== AFF4, AF4/FMR2 family member 4, Homo sapiens [Q9UHB7] (entries 1 to 219 of 438) ==

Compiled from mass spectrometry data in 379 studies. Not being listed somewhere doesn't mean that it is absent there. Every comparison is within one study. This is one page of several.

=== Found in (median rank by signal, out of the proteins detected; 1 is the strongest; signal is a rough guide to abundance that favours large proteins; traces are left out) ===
NT2-D1 cells  no. 730 of 5000 (1 study)
fibroblasts (Homo sapiens with Human betaherpesvirus 5)  no. 970 of 6900 (1 study)
cultured breast cell line  no. 1400 of 6900 (1 study)
D283 Med cells  no. 1700 of 9600 (1 study)
HFFF2 cells (Homo sapiens with Human betaherpesvirus 5)  no. 1600 of 6800 (1 study)
KBM-7 cells  no. 1700 of 7500 (1 study)
iPSC-derived macrophages  no. 2000 of 9100 (1 study)
mesenchymal stem cells  no. 1800 of 6300 (1 study)
iPSC-derived retinal pigment epithelium  no. 2000 of 7600 (1 study)
TIG-3 cells  no. 1900 of 6700 (1 study)
BT-20 cells  no. 2200 of 8100 (1 study)
CHME3 cells  no. 1500 of 3800 (1 study)
embryoid bodies  no. 2100 of 7200 (1 study)
RCC4 cells  no. 2000 of 6300 (1 study)
MEL202 R625G-DEG cells  no. 2300 of 7900 (1 study)
fibroblasts (Homo sapiens with human cytomegalovirus)  no. 2100 of 6600 (1 study)
KM12 cells  no. 2200 of 6700 (1 study)
THP-1 macrophages (Homo sapiens with Vaccinia virus)  no. 2300 of 7200 (1 study)
Flp-In T-REx 293 cells  no. 2500 of 8300 (1 study)
HSC-6 cells  no. 1500 of 3200 (1 study)
A549-ACE2 cells  no. 2200 of 6300 (1 study)
glioma stem cells  no. 2400 of 7000 (3 studies, 2300 to 3400)
A549-ACE2 cells (Homo sapiens with Severe acute respiratory syndrome coronavirus 2)  no. 2300 of 6300 (1 study)
Hs 578T cells  no. 2100 of 5500 (1 study)
NB1 cells  no. 2700 of 8300 (2 studies, 1300 to 4000)
K029A cells  no. 2400 of 6600 (1 study)
HFFF-TERT fibroblasts (Homo sapiens with Vaccinia virus)  no. 2500 of 6900 (2 studies, 2000 to 3100)
HFFF-TERT fibroblasts (Homo sapiens with Human betaherpesvirus 5)  no. 2600 of 7000 (2 studies, 2200 to 2900)
MAST109 cells  no. 2900 of 8700 (1 study)
N/TERT-1 keratinocytes  no. 2600 of 6900 (1 study)
HT-1080 cells  no. 2900 of 8500 (2 studies, 2000 to 3800)
HFFF-TERT fibroblasts  no. 2700 of 6900 (2 studies, 2200 to 3200)
fibroblasts (Homo sapiens with Murine respirovirus)  no. 2800 of 7300 (1 study)
pancreatic cancer cells  no. 2500 of 5900 (2 studies, 1500 to 3500)
Mast97 cells  no. 3100 of 8700 (1 study)
HMC3 cells  no. 3000 of 8100 (2 studies, 2500 to 3400)
A549 cells (Homo sapiens with Simian adenovirus Y25 with Severe acute respiratory syndrome coronavirus 2)  no. 2600 of 6400 (1 study)
LNCaP cells  no. 2900 of 7600 (2 studies, 2500 to 3300)
HFFF-TERT fibroblasts (Homo sapiens with human cytomegalovirus)  no. 2500 of 5800 (1 study)
GSC456 glioblastoma stem cells  no. 2800 of 7000 (1 study)
451Lu cells  no. 2100 of 4000 (1 study)
KCNR cells  no. 3100 of 8700 (1 study)
PNT1A cells  no. 2500 of 5300 (1 study)
NCI-H929 cells  no. 3100 of 8500 (1 study)
SCC-25 cells  no. 2000 of 3300 (1 study)
U937 cells  no. 2900 of 7300 (1 study)
Caco-2 cells  no. 2900 of 6800 (3 studies, 2600 to 4300)
SNU-C5 cells  no. 3200 of 8000 (1 study)
T-ALL cells  no. 3100 of 7500 (1 study)
BT-549 cells  no. 3000 of 7200 (2 studies, 2100 to 4000)
SNU-C5 cells (Homo sapiens with Escherichia coli)  no. 3400 of 9100 (1 study)
SF188 cells  no. 1900 of 2800 (1 study)
Merkel cell carcinoma xenograft tumor (Homo sapiens with Mus musculus)  no. 3800 of 11000 (1 study)
OVCAR-8 cells  no. 3000 of 6600 (1 study)
MDA-MB-468 cells  no. 3100 of 7400 (2 studies, 2600 to 3700)
A549 cells (Homo sapiens with Influenza A virus)  no. 3500 of 8800 (2 studies, 3300 to 3600)
MCF-7 cells  no. 3100 of 7200 (13 studies, middle half 2800 to 3900)
MIA PaCa-2 cells  no. 3000 of 6500 (6 studies, 1900 to 4300)
NCI-H660 cells  no. 3600 of 9500 (1 study)
HCCLM3 cells  no. 2800 of 5800 (1 study)
KM12L4a cells  no. 2800 of 5600 (1 study)
SK-MEL-28 cells  no. 3900 of 11000 (1 study)
BeWo b30 cells  no. 2300 of 4000 (1 study)
ARPE-19 cells  no. 3400 of 8300 (1 study)
endothelial colony forming cells  no. 3400 of 8300 (1 study)
kidney tubular epithelial cells  no. 3600 of 9200 (1 study)
foreskin fibroblasts  no. 3200 of 7200 (1 study)
fibroblasts  no. 3200 of 7300 (3 studies, 2900 to 3400)
mammary epithelial and breast cancer cell lines  no. 2500 of 4300 (1 study)
NCI-H1568 cells  no. 3200 of 7200 (1 study)
DAOY cells  no. 2900 of 5900 (2 studies, 2500 to 3400)
EA.hy926 cells  no. 3400 of 7900 (2 studies, 2700 to 4200)
SW620 cells  no. 3300 of 7300 (2 studies, 2300 to 4300)
LM2 cells  no. 3400 of 7400 (1 study)
cancer cell lines  no. 3300 of 6900 (2 studies, 1900 to 4600)
trophectoderm-like cells  no. 3700 of 8600 (1 study)
HAP1 cells  no. 3400 of 7400 (6 studies, 1900 to 4400)
SK-N-BE(2) cells  no. 3200 of 6600 (2 studies, 2800 to 3600)
HEK293 cells  no. 3400 of 7200 (23 studies, middle half 2900 to 4300)
Flp-In 293 cells  no. 3500 of 7700 (1 study)
U2OS cells  no. 3500 of 7600 (7 studies, 2700 to 4900)
VL-17A cells  no. 3200 of 6100 (1 study)
SUM159PT cells  no. 3400 of 6800 (2 studies, 2800 to 3900)
22Rv1 cells  no. 2900 of 5200 (3 studies, 2700 to 3500)
pancreatic cancer cell lines  no. 2400 of 3500 (1 study)
LNCaP AI cells  no. 3400 of 6700 (1 study)
1321N1 cells  no. 4300 of 11000 (1 study)
embryonic stem cells  no. 4000 of 9300 (2 studies, 3600 to 4400)
GP2d cells  no. 3400 of 6700 (1 study)
HEK293T cells  no. 3500 of 7200 (18 studies, middle half 2700 to 4000)
iPSC-derived neural cells  no. 3800 of 8300 (1 study)
Huh7 cells (Homo sapiens with MERS coronavirus)  no. 3400 of 6900 (1 study)
HFF-1 cells (Homo sapiens with Human betaherpesvirus 5)  no. 3000 of 5100 (1 study)
MCF7 and T47D cells  no. 3600 of 7400 (1 study)
TT cells  no. 3800 of 8100 (1 study)
SU.86.86 cells  no. 3700 of 7900 (1 study)
HCT-15 cells  no. 3200 of 5900 (2 studies, 3200 to 3300)
HEK293T cells (Homo sapiens with Severe acute respiratory syndrome coronavirus 2)  no. 3100 of 5200 (1 study)
hESC-derived organoids  no. 3600 of 7200 (1 study)
JJN-3 cells  no. 3900 of 8400 (1 study)
medulloblastoma tumor  no. 3900 of 8300 (1 study)
OCI-Ly1 cells  no. 3800 of 7900 (1 study)
induced hepatocytes  no. 3300 of 5900 (1 study)
induced neurons  no. 3800 of 7600 (3 studies, 2700 to 5800)
DLD-1 cells  no. 4200 of 9300 (2 studies, 3500 to 4900)
HLE-B3 cells  no. 3000 of 4600 (1 study)
AsPC-1 cells  no. 3600 of 6700 (1 study)
A549 cells  no. 3800 of 7400 (13 studies, middle half 3300 to 4700)
293T cells  no. 3900 of 7600 (1 study)
OKF6/TERT1 cells  no. 2900 of 4100 (1 study)
Panc 10.05 cells  no. 3300 of 5500 (1 study)
SW480 cells  no. 4000 of 7900 (5 studies, 2600 to 5800)
MDA-MB-231 cells  no. 3600 of 6400 (12 studies, middle half 2600 to 4300)
293T cells (Homo sapiens with Severe acute respiratory syndrome coronavirus 2)  no. 3900 of 7600 (1 study)
cultured cancer cells  no. 4100 of 8300 (1 study)
melanoma cells  no. 3900 of 7400 (1 study)
SW1990 cells  no. 3800 of 7000 (1 study)
colon cancer cells  no. 3500 of 6100 (1 study)
LX-2 cells  no. 3900 of 7300 (2 studies, 3500 to 4200)
NCI-H1975 cells  no. 4000 of 7900 (1 study)
RKO cells  no. 3800 of 7100 (2 studies, 3100 to 4600)
KYSE-270 cells  no. 4100 of 8300 (1 study)
HEK293A cells  no. 3000 of 4400 (1 study)
Ishikawa cells  no. 3800 of 6800 (1 study)
skeletal muscle  no. 3300 of 5100 (1 study)
T24 cells  no. 4000 of 7700 (2 studies, 3500 to 4600)
colon organoids  no. 3800 of 6800 (1 study)
neurons  no. 3500 of 5800 (1 study)
double-positive cells  no. 3500 of 5800 (1 study)
BLM cells  no. 4100 of 7700 (1 study)
Huh7 cells (Homo sapiens with Severe acute respiratory syndrome coronavirus 2)  no. 4000 of 7600 (1 study)
BE(2)-C cells  no. 4000 of 7400 (1 study)
SK-N-BE(2) cells (Homo sapiens with Human alphaherpesvirus 3)  no. 3500 of 5600 (1 study)
HEK293 Flp-In cells  no. 4300 of 8400 (1 study)
Panc-1 cells  no. 3800 of 6600 (5 studies, 2800 to 5500)
BT-474 cells  no. 4200 of 8000 (2 studies, 3700 to 4700)
HT-29 cells  no. 4300 of 8300 (4 studies, 2200 to 5700)
OVCAR-3 cells  no. 4400 of 8700 (2 studies, 4000 to 4800)
iPSC-derived cardiomyocytes  no. 4900 of 11000 (1 study)
induced pluripotent stem cells  no. 4100 of 7800 (7 studies, 1700 to 6400)
Calu-3 cells (Homo sapiens with Severe acute respiratory syndrome coronavirus 2)  no. 4100 of 7400 (3 studies, 3300 to 4700)
NALM-6 cells  no. 4300 of 8100 (1 study)
bone marrow mesenchymal stem cells  no. 4000 of 7100 (1 study)
K562 cells  no. 4100 of 7500 (8 studies, middle half 4000 to 4700)
PSN1 cells  no. 4500 of 8900 (1 study)
HaCaT cells (Homo sapiens with Human alphaherpesvirus 1)  no. 3600 of 5800 (1 study)
neural progenitor cells  no. 3900 of 6700 (2 studies, 3800 to 4000)
medulloblastoma  no. 4200 of 7700 (2 studies, 3900 to 4500)
T-REx-293 cells  no. 4500 of 8900 (1 study)
LPS141 cells  no. 4300 of 8200 (1 study)
T47D cells  no. 4000 of 6900 (1 study)
valve interstitial cells  no. 4200 of 7600 (1 study)
COR-L24 cells  no. 4400 of 8500 (1 study)
HPAC cells  no. 3800 of 6100 (1 study)
hTERT RPE-1 cells  no. 4300 of 7800 (2 studies, 3900 to 4600)
osteosarcoma cells  no. 4100 of 7100 (1 study)
RC-K8 cells  no. 4300 of 7800 (1 study)
HFFF2 cells  no. 4000 of 6700 (1 study)
glioblastoma cells  no. 4500 of 8700 (2 studies, 3600 to 5500)
A375 cells  no. 4000 of 6800 (7 studies, 2800 to 4900)
WM239A cells  no. 4100 of 7200 (1 study)
SK-MEL-2 cells  no. 4000 of 6600 (1 study)
A2780 cells  no. 4300 of 7600 (2 studies, 3900 to 4700)
VCaP cells  no. 4100 of 7100 (1 study)
iPSC-derived astrocytes (Homo sapiens with JC polyomavirus)  no. 4300 of 7600 (1 study)
OV231 cells  no. 4200 of 7200 (1 study)
iPSC-derived neuronal cells  no. 4300 of 7600 (1 study)
THP-1 cells  no. 4200 of 7100 (1 study)
SH-SY5Y cells  no. 4600 of 8400 (9 studies, middle half 3900 to 4800)
Caco-2 cells (Homo sapiens with Severe acute respiratory syndrome coronavirus 2)  no. 4300 of 7400 (1 study)
Jurkat cells  no. 4300 of 7500 (8 studies, middle half 3900 to 4700)
prostate cancer cells  no. 4600 of 8400 (2 studies, 4200 to 5000)
iPSC-derived neurons  no. 4600 of 8200 (2 studies, 3700 to 5500)
MCF10A cells  no. 4300 of 7300 (4 studies, 4000 to 4700)
Calu-3 cells  no. 4400 of 7400 (2 studies, 4100 to 4700)
LS180 cells  no. 5400 of 11000 (1 study)
A375R cells  no. 3900 of 5600 (1 study)
1BR3-hTERT cells  no. 4400 of 7400 (1 study)
A-498 cells  no. 4400 of 7400 (1 study)
lentoid bodies  no. 4800 of 8700 (1 study)
A431 cells  no. 4600 of 8000 (2 studies, 4000 to 5200)
memory T cells  no. 3900 of 5500 (1 study)
patient-derived tumoroids  no. 4200 of 6600 (1 study)
granulosa cells  no. 4000 of 5700 (1 study)
ovarian clear cell carcinoma cells  no. 4100 of 6100 (1 study)
MOLT-4 cells  no. 4100 of 6100 (1 study)
MEG-01 cells  no. 4500 of 7400 (1 study)
Ramos cells  no. 4300 of 6700 (2 studies, 4100 to 4600)
SK-MEL-147 cells  no. 4800 of 8000 (1 study)
giant cell tumor of bone cells  no. 4500 of 7000 (1 study)
SEM cells  no. 4800 of 8100 (1 study)
PC-3 cells  no. 4500 of 7100 (2 studies, 3200 to 5900)
EBC-1 cells  no. 4500 of 7100 (1 study)
tumor  no. 4200 of 6200 (1 study)
dermal fibroblasts  no. 4600 of 7200 (2 studies, 3400 to 5700)
HaCaT cells  no. 4900 of 8400 (3 studies, 3400 to 5200)
NCI-H292 cells  no. 4200 of 6000 (1 study)
HUVEC-CS cells  no. 4200 of 5900 (1 study)
GAMG cells  no. 4600 of 7400 (1 study)
ovarian tumor  no. 4800 of 7700 (2 studies, 3600 to 5900)
HCT116 cells  no. 5000 of 8300 (7 studies, 2600 to 6100)
Huh7 cells  no. 4700 of 7600 (7 studies, 3800 to 5700)
HepG2 cells  no. 4800 of 7800 (9 studies, middle half 4700 to 4900)
NCI-H2030 cells  no. 4300 of 6200 (1 study)
renal proximal tubular epithelial cells  no. 4400 of 6400 (1 study)
HUVEC  no. 5200 of 8900 (2 studies, 5000 to 5400)
renal proximal tubular epithelial cells (Homo sapiens with BK polyomavirus)  no. 4400 of 6400 (1 study)
MD55A3 cells  no. 4900 of 7700 (1 study)
A549-hACE2 cells  no. 4600 of 6700 (1 study)
KM12C cells  no. 4600 of 6800 (1 study)
MelJuSo cells  no. 4600 of 6700 (1 study)
gastric cancer cell lines  no. 4900 of 7500 (1 study)
A549-hACE2 cells (Homo sapiens with Severe acute respiratory syndrome coronavirus 2)  no. 4600 of 6700 (1 study)
osteoblasts  no. 4800 of 7100 (1 study)
MM.1S cells  no. 4900 of 7600 (2 studies, 4800 to 5100)
mammary xenograft tumor (Homo sapiens with Mus musculus)  no. 5200 of 8100 (1 study)
prostate cancer organoids  no. 4800 of 7100 (1 study)
SW1463 cells  no. 5400 of 8600 (1 study)
aortic endothelial cells  no. 5400 of 8600 (1 study)